**CK1, Probable choline kinase 1, Arabidopsis thaliana**

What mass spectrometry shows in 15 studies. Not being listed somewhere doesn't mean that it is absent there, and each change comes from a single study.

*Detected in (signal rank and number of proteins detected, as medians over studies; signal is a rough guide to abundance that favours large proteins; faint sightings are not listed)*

* root [#2800 of 6200 (4 studies, 950 to 4900)]
* leaf [#2400 of 4300 (1 study)]
* whole plant [#3400 of 4900 (3 studies, 3200 to 5100)]
* seedling [#3700 of 5800 (3 studies, 3200 to 3800)]

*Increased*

* phosphate vs phosphate-starved [Arabidopsis thaliana suspension cell cultures]: 3.8× (n=4)
* phosphite vs phosphate-starved [Arabidopsis thaliana suspension cell cultures]: 3.6× (n=4)
* pNHP1 line vs wild type [leaves of 28-day-old Arabidopsis thaliana plants]: 3× (n=3)
* pNHP2 line vs wild type [leaves of 28-day-old Arabidopsis thaliana plants]: 3.4× (n=3)
* 150 mM NaCl for 2 days vs untreated, in Col-0 [seedlings of Arabidopsis thaliana Col-0]: 2× (n=3)
* carbon starvation vs control with carbon [Arabidopsis thaliana Col-0 plants]: 2× (n=4)
* nitrogen starvation vs control with nitrogen [Arabidopsis thaliana Col-0 plants]: 3.1× (n=4)
* carbon starvation vs control with carbon, in atg5 knockout [Arabidopsis thaliana plants]: 1.7× (n=4)
* nitrogen starvation vs control with nitrogen, in atg5 knockout [Arabidopsis thaliana plants]: 2.8× (n=4); this study has 4 more such comparisons

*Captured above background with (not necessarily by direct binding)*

* AHA-labelled click enrichment vs no-AHA control [click-enriched newly synthesized proteins from Arabidopsis thaliana seedlings]: 3.5× (n=4)